Title: Gm6498 Gp_dh_N domain-containing protein, Mus musculus

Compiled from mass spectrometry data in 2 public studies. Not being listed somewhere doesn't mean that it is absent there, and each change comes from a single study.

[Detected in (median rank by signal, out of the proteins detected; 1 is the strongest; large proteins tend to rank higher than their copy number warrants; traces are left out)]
muscle	rank 1600 of 3500 (1 study)

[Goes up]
splenic CD23+ B cells from mice, purified and stimulated in vitro; TLR9 ligand added vs none, in wild-type B cells stimulated with anti-IgM and anti-CD40: 1.6× (n=4)
splenic CD23+ B cells from mice, purified and stimulated in vitro; TLR9 ligand added vs none, in Rock1 knockout B cells stimulated with anti-IgM and anti-CD40: 1.3× (n=4)